## KIC – Calcium-binding protein KIC in Arabidopsis thaliana

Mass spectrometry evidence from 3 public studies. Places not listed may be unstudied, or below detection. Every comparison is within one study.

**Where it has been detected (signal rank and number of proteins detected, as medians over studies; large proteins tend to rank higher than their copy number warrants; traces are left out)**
seedling — no. 3400 of 5800 (1 study)
whole plant — no. 4300 of 7600 (2 studies, 2700 to 5800)

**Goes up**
Arabidopsis thaliana Col-0 plants | nitrogen starvation vs control with nitrogen | 5.5x (n=4)
Arabidopsis thaliana plants | nitrogen starvation vs control with nitrogen, in atg5 knockout | 5.8x (n=4)
Arabidopsis thaliana plants | nitrogen starvation vs control with nitrogen, in atg7 knockout | 5.9x (n=4)
Arabidopsis thaliana plants | carbon starvation vs control with carbon, in atg8 nine-gene mutant | 2.1x (n=4)
Arabidopsis thaliana plants | nitrogen starvation vs control with nitrogen, in atg8 nine-gene mutant | 4.7x (n=4)

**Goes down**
Arabidopsis thaliana plants | carbon starvation vs control with carbon, in atg5 knockout | 2.2x (n=4)